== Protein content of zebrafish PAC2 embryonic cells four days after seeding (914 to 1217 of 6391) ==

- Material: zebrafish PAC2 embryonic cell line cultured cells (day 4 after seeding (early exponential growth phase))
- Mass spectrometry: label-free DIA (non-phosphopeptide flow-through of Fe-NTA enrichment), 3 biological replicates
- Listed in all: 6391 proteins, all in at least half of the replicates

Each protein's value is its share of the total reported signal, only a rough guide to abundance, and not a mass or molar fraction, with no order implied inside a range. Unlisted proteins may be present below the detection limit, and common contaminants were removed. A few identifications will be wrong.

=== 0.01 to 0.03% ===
- A0A8M1RDD4
- A0A8M1RN75
- A0A8M3B2N6
- A0A8M3BE54
- A0A8M6Z250
- A0A8M6Z413
- A0A8M9PCN7
- A0A8M9PCW9
- A0A8M9QDF7
- A0A8M9QF30
- abcf2a (ATP-binding cassette sub-family F member 2)
- abhd16a (Bat5l protein)
- acads (Short-chain specific acyl-CoA dehydrogenase, mitochondrial)
- acot20 (Acyl-CoA thioesterase 20)
- acsl3a (long-chain-fatty-acid--CoA ligase)
- acsl3b (long-chain-fatty-acid--CoA ligase)
- ada (Adenosine deaminase)
- adh5 (S-(hydroxymethyl)glutathione dehydrogenase)
- adh8b (Alcohol dehydrogenase 8b)
- adsl (Adenylosuccinate lyase)
- afg3l1 (Mitochondrial inner membrane m-AAA protease component AFG3L1)
- agpat5 (1-acyl-sn-glycerol-3-phosphate acyltransferase epsilon)
- aimp1a (Aminoacyl tRNA synthase complex-interacting multifunctional protein 1a)
- aimp2 (Aminoacyl tRNA synthase complex-interacting multifunctional protein 2)
- ak2 (Adenylate kinase 2, mitochondrial)
- akap11 (A-kinase anchor protein 11 isoform X1)
- akap8l (A kinase (PRKA) anchor protein 8-like)
- akr7a3 (Aflatoxin B1 aldehyde reductase member 3)
- aldh4a1 (Delta-1-pyrroline-5-carboxylate dehydrogenase, mitochondrial)
- anp32b (Acidic leucine-rich nuclear phosphoprotein 32 family member)
- anxa11b (Annexin)
- ap3b1a (AP-3 complex subunit beta)
- apmap (Adipocyte plasma membrane-associated protein)
- arhgap1 (Arhgap1 protein)
- arl6ip5b (PRA1 family protein)
- arpc2 (Arp2/3 complex 34 kDa subunit)
- arpc3 (Actin-related protein 2/3 complex subunit 3)
- aspscr1 (Tether containing UBX domain for GLUT4)
- atad3 (ATPase family AAA domain containing 3)
- atp1b1a (Sodium/potassium-transporting ATPase subunit beta)
- atp6ap1b (ATPase H+-transporting accessory protein 1b)
- bckdha (2-oxoisovalerate dehydrogenase subunit alpha)
- bin1b (Bridging integrator 1b)
- blvrb (Zgc:91854)
- bop1 (Ribosome biogenesis protein bop1)
- brd3a (Bromodomain-containing protein 3a isoform X7)
- bud23 (18S rRNA (guanine-N(7))-methyltransferase)
- bxdc2 (Ribosome biogenesis protein BRX1 homolog)
- capn2b (calpain-2)
- capns1a (Calpain small subunit 1a)
- capza1a (F-actin-capping protein subunit alpha)
- capza1b (F-actin-capping protein subunit alpha)
- cat (Catalase)
- cbfb (Core-binding factor subunit beta)
- ccar2 (Cell cycle and apoptosis regulator protein 2 isoform X2)
- cd99 (CD99 molecule isoform X2)
- cdc42ep4b (CDC42 effector protein (Rho GTPase-binding) 4b)
- cemip2 (Cell surface hyaluronidase)
- cept1a (Choline/ethanolaminephosphotransferase 1)
- ck2a1 (non-specific serine/threonine protein kinase)
- clic4 (Chloride intracellular channel 4)
- cluh (Clustered mitochondria protein homolog)
- cnn3a (Calponin)
- cnot1 (CCR4-NOT transcription complex subunit 1)
- col1a1a (Chihuahua)
- cpda (Carboxypeptidase D)
- ctnnd1 (Catenin (cadherin-associated protein), delta 1)
- cutc (Copper homeostasis protein cutC homolog)
- cyc1 (Cytochrome c1, heme protein, mitochondrial)
- dbnlb (Drebrin-like b)
- dck (Dck protein)
- dctn2 (Dynactin subunit 2 isoform X1)
- ddost (Dolichyl-diphosphooligosaccharide--protein glycosyltransferase 48 kDa subunit)
- ddx18 (ATP-dependent RNA helicase)
- ddx27 (RNA helicase)
- dhcr24 (Delta(24)-sterol reductase)
- dhrs1 (Dehydrogenase/reductase (SDR family) member 1)
- dhx8 (ATP-dependent RNA helicase DHX8)
- DKEY-238C7.11 (ADP-ribosylation factor)
- dnajc9 (DnaJ homolog subfamily C member 9)
- dnmt1 (DNA (cytosine-5)-methyltransferase)
- dpm1 (Dolichol-phosphate mannosyltransferase subunit 1)
- dtymk (Thymidylate kinase)
- dye (Nuclear pore complex protein Nup93)
- dynlrb1 (Dynein light chain roadblock)
- ech1 (Delta(3,5)-Delta(2,4)-dienoyl-CoA isomerase, mitochondrial)
- eci1 (Enoyl-CoA delta isomerase 1, mitochondrial)
- eif2b1 (Translation initiation factor eIF2B subunit alpha)
- eif2b3 (Translation initiation factor eIF2B subunit gamma)
- eif2s1b (Eukaryotic translation initiation factor 2 subunit 1)
- eif2s2 (Eukaryotic translation initiation factor 2 subunit 2)
- eif3l (Eukaryotic translation initiation factor 3 subunit L)
- emc1 (ER membrane protein complex subunit 1)
- emc3 (ER membrane protein complex subunit 3)
- ephx2 (Bifunctional epoxide hydrolase 2)
- erbin (Erbb2-interacting protein)
- esd (S-formylglutathione hydrolase)
- esyt2a (Extended synaptotagmin-2-A isoform X1)
- ezrb (Ezrin)
- fdft1 (Squalene synthase)
- fkbp2 (peptidylprolyl isomerase)
- fkbp3 (peptidylprolyl isomerase)
- flii (Protein flightless-1 homolog)
- flot2a (Flotillin-2a)
- fnta (Protein farnesyltransferase/geranylgeranyltransferase type-1 subunit alpha)
- ganabb (Neutral alpha-glucosidase AB)
- gbf1 (Golgi-specific brefeldin A-resistance guanine nucleotide exchange factor 1)
- ggcx (Vitamin K-dependent gamma-carboxylase)
- gna11b (Guanine nucleotide-binding protein subunit alpha)
- gnai2a (Guanine nucleotide-binding protein G(i) subunit alpha-2)
- gnpda2 (Glucosamine-6-phosphate isomerase)
- golt1bb (Golgi transport 1Bb)
- gpc4 (Glypican-4 precursor)
- gtpbp4 (Nucleolar GTP-binding protein 1)
- hadh (Hydroxyacyl-coenzyme A dehydrogenase, mitochondrial)
- hadhaa (Trifunctional enzyme subunit alpha, mitochondrial)
- hcfc1a (Host cell factor 1)
- hcfc1b (Host cell factor 1)
- hdac10 (Polyamine deacetylase HDAC10)
- hectd3 (E3 ubiquitin-protein ligase HECTD3 isoform X1)
- hibadhb (3-hydroxyisobutyrate dehydrogenase)
- hk2 (Hexokinase-2)
- hmgb1a (High mobility group box 1a)
- hnrnpa1b (Heterogeneous nuclear ribonucleoprotein A1)
- hnrnpa3 (Heterogeneous nuclear ribonucleoprotein A3)
- hnrnpk (Heterogeneous nuclear ribonucleoprotein K)
- hnrnpr (Heterogeneous nuclear ribonucleoprotein R)
- hnrnpua (Heterogeneous nuclear ribonucleoprotein U isoform X2)
- hpcal1 (Hippocalcin-like protein 1)
- hsd17b10 (3-hydroxyacyl-CoA dehydrogenase type-2)
- hsdl2 (Hydroxysteroid dehydrogenase-like protein 2)
- hspa12a (Heat shock 70 kDa protein 12A)
- ier3ip1 (Immediate early response 3-interacting protein 1)
- igf2bp2a (Insulin-like growth factor 2 mRNA-binding protein 2a)
- igf2bp3 (Insulin-like growth factor 2 mRNA-binding protein 3)
- igflr1 (IGF-like family receptor 1)
- ilf3a (Interleukin enhancer-binding factor 3a isoform X2)
- impdh2 (Inosine-5'-monophosphate dehydrogenase 2)
- irf2bp1 (Interferon regulatory factor 2-binding protein 1)
- itgb1b (Integrin beta)
- kdm3b (Lysine-specific demethylase)
- kif5ab (Kinesin heavy chain isoform X2)
- kpna3 (Importin subunit alpha)
- larp1b (La-related protein 1B isoform X3)
- ldhbb (L-lactate dehydrogenase B-B chain)
- lemd3 (Inner nuclear membrane protein Man1)
- lgals9l3 (Galectin)
- lims1 (LIM domain-containing protein)
- lrp1ab (Low-density lipoprotein receptor-related protein 1 isoform X1)
- lrrc1 (Leucine-rich repeat-containing protein 1)
- macroh2a2 (Core histone macro-H2A)
- map1lc3a (Microtubule-associated protein 1 light chain 3 alpha)
- marcksl1b (MARCKS-related protein 1-B)
- mat2aa (S-adenosylmethionine synthase)
- matr3l1.1 (Matrin 3-like 1.1 isoform X1)
- mcm4 (DNA replication licensing factor MCM4)
- mcu (Calcium uniporter protein, mitochondrial)
- med4 (Mediator of RNA polymerase II transcription subunit 4)
- mms19 (MMS19 nucleotide excision repair protein)
- mmut (Methylmalonyl-CoA mutase, mitochondrial)
- mov10b.1 (Putative helicase mov-10-B.1)
- mrps5 (Small ribosomal subunit protein uS5m)
- mtor (Serine/threonine-protein kinase TOR)
- mydgf (Myeloid-derived growth factor)
- myh11a (Myosin-11a)
- myo1cb (Unconventional myosin-Ic)
- nckap1 (Nck-associated protein 1)
- ncln (BOS complex subunit ncln)
- ncoa5 (Nuclear receptor coactivator 5 isoform X1)
- ndufs1 (NADH-ubiquinone oxidoreductase 75 kDa subunit, mitochondrial)
- necap2 (Adaptin ear-binding coat-associated protein 2)
- nectin1b (Nectin 1b)
- nfyba (Nuclear transcription factor Y subunit beta)
- nme3 (Nucleoside diphosphate kinase 3)
- nop10 (H/ACA ribonucleoprotein complex subunit 3)
- nop2 (28S rRNA (Cytosine(4447)-C(5))-methyltransferase)
- npc1 (NPC intracellular cholesterol transporter 1 precursor)
- npr3 (Natriuretic peptide receptor 3)
- nt5c1bb (5'-nucleotidase, cytosolic IB b)
- nudcd3 (NudC domain-containing protein 3)
- nup155 (Nuclear pore complex protein Nup155)
- ociad2 (OCIA domain-containing 2)
- ogt.1 (UDP-N-acetylglucosamine--peptide N-acetylglucosaminyltransferase 110 kDa subunit)
- osgep (tRNA N6-adenosine threonylcarbamoyltransferase)
- p4ha2 (procollagen-proline 4-dioxygenase)
- paics (Bifunctional phosphoribosylaminoimidazole carboxylase/phosphoribosylaminoimidazole succinocarboxamide synthetase isoform X2)
- palm2akap2 (Palm2 and akap2 fusion)
- pank4 (4'-phosphopantetheine phosphatase)
- parp3 (Poly [ADP-ribose] polymerase)
- parvaa (Actopaxin)
- pctp (Phosphatidylcholine transfer protein)
- pdia4 (Protein disulfide-isomerase A4)
- pdlim4 (PDZ and LIM domain protein 4)
- pepd (Xaa-Pro dipeptidase)
- pfas (Phosphoribosylformylglycinamidine synthase)
- pgm2 (Phosphoglucomutase-2)
- phb2a (Prohibitin)
- plod3 (procollagen-lysine 5-dioxygenase)
- plxna1b (Plexin-A1)
- polr1c (DNA-directed RNA polymerases I and III subunit RPAC1)
- porb (NADPH--cytochrome P450 reductase)
- ppil3 (Peptidyl-prolyl cis-trans isomerase)
- ppm1f (Protein phosphatase 1F)
- ppm1g (Protein phosphatase 1G)
- ppp1r13l (Protein phosphatase 1, regulatory subunit 13-like)
- psma6l (Proteasome subunit alpha type)
- psmb4 (Proteasome subunit beta)
- psmd11a (26S proteasome non-ATPase regulatory subunit 11A)
- psmd5 (26S proteasome non-ATPase regulatory subunit 5)
- psmg3 (Proteasome (Prosome, macropain) assembly Chaperone 3)
- ptbp1b (Polypyrimidine tract-binding protein 1)
- ptcd3 (Small ribosomal subunit protein mS39)
- puf60a (Poly(U)-binding-splicing factor PUF60a isoform X3)
- pycr1b (Pyrroline-5-carboxylate reductase)
- rab11a (small monomeric GTPase)
- rab14l (Ras-related protein Rab-14)
- rad21a (Double-strand-break repair protein rad21 homolog A)
- ranbp1 (Ran-specific GTPase-activating protein)
- rangap1a (Ran GTPase-activating protein 1)
- rangap1b (Ran GTPase-activating protein 1)
- rbbp4 (Histone-binding protein RBBP4)
- rbm12bb (RNA binding motif protein 12B)
- rfc2 (Replication factor C subunit 2)
- rida (2-iminobutanoate/2-iminopropanoate deaminase)
- rpa3 (Replication protein A 14 kDa subunit)
- rpia (Ribose-5-phosphate isomerase)
- rpl32 (60S ribosomal protein L32)
- rpl36a (Large ribosomal subunit protein eL42)
- rpl39 (Large ribosomal subunit protein eL39)
- rplp2a (Large ribosomal subunit protein P2)
- rps21 (Small ribosomal subunit protein eS21)
- rps27.1 (40S ribosomal protein S27)
- rps29 (Small ribosomal subunit protein uS14)
- runx2a (Runt-related transcription factor)
- sacm1la (Phosphatidylinositol-3-phosphatase SAC1-A)
- sb:cb283 (Uncharacterized protein LOC767682)
- sec23a (Protein transport protein Sec23A)
- sec23ip (SEC23-interacting protein)
- sec24d (Protein transport protein Sec24D)
- sec31a (Protein transport protein Sec31A)
- septin10 (Septin)
- septin2 (Septin-2 isoform X1)
- serbp1a (SERPINE1 mRNA-binding protein 1 isoform X1)
- serhl (Serine hydrolase-like protein)
- serpinb1l3 (Serpin B6)
- si:ch211-175m2.5 (Si:ch211-175m2.5)
- si:dkey-250d21.1 (Uncharacterized protein si:dkey-250d21.1)
- skp1 (S-phase kinase-associated protein 1)
- slc12a2 (Solute carrier family 12 member 2 isoform X1)
- slc25a24 (Mitochondrial adenyl nucleotide antiporter SLC25A24)
- slc27a4 (Arachidonate--CoA ligase)
- slc33a1 (Acetyl-coenzyme A transporter 1)
- slka (non-specific serine/threonine protein kinase)
- smc1al (Structural maintenance of chromosomes protein)
- smc4 (Structural maintenance of chromosomes protein)
- snu13a (NHP2-like protein 1)
- snx6 (Sorting nexin)
- sqlea (Squalene monooxygenase)
- srfbp1 (Serum response factor-binding protein 1)
- srsf7a (Serine and arginine rich splicing factor 7a isoform X2)
- stt3b (Dolichyl-diphosphooligosaccharide--protein glycosyltransferase subunit STT3B)
- sub1b (Activated RNA polymerase II transcriptional coactivator p15)
- sufu (Suppressor of fused homolog)
- syne3 (Nesprin-3)
- tardbpb (TAR DNA-binding protein 43)
- tbl2 (Transducin (Beta)-like 2)
- tdh (L-threonine 3-dehydrogenase, mitochondrial)
- tgfb1b (Transforming growth factor beta)
- tia1 (Cytotoxic granule associated RNA binding protein TIA1)
- timm50 (Mitochondrial import inner membrane translocase subunit TIM50)
- tjp1a (Zona occludens protein 1)
- tm9sf2 (Transmembrane 9 superfamily member)
- tomm70a (Mitochondrial import receptor subunit TOM70)
- tpd52l2b (Tpd52 like 2b isoform X10)
- tprb (Nucleoprotein TPR)
- trappc4 (Trafficking protein particle complex subunit)
- trio (Triple functional domain protein)
- tsr1 (Pre-rRNA-processing protein TSR1 homolog)
- ttc27 (Tetratricopeptide repeat protein 27)
- tuba2 (Tubulin alpha chain)
- txndc17 (Thioredoxin domain-containing protein 17)
- u2af1 (Splicing factor U2AF 35 kDa subunit)
- ube3a (Ubiquitin-protein ligase E3A)
- ubr4 (E3 ubiquitin-protein ligase UBR4 isoform X14)
- ubxn1 (UBX domain-containing protein 1)
- ufm1 (Ubiquitin-fold modifier 1)
- ugdh (UDP-glucose 6-dehydrogenase)
- ugt5c3 (UDP-glucuronosyltransferase)
- unc50 (Protein unc-50 homolog)
- unm_hu7910 (Aspartyl/asparaginyl beta-hydroxylase isoform X3)
- uqcrfs1 (Cytochrome b-c1 complex subunit Rieske, mitochondrial)
- uso1 (General vesicular transport factor p115)
- usp4 (Ubiquitin carboxyl-terminal hydrolase 4)
- vars1 (Valine--tRNA ligase)
- wdr36 (WD repeat domain 36)
- wdr5 (WD repeat domain 5)
- wu:fb55g02 (Uncharacterized protein isoform X1)
- wu:fk11h08 (Uncharacterized protein isoform X5)
- yap1 (Transcriptional coactivator YAP1)
- yipf3 (Protein YIPF3)
- ywhaz (14-3-3 protein zeta/delta)
- zfpl1 (Zinc finger protein-like 1)
- zgc:112271 (Uncharacterized protein LOC553698)
- zpr1 (Zinc finger protein ZPR1)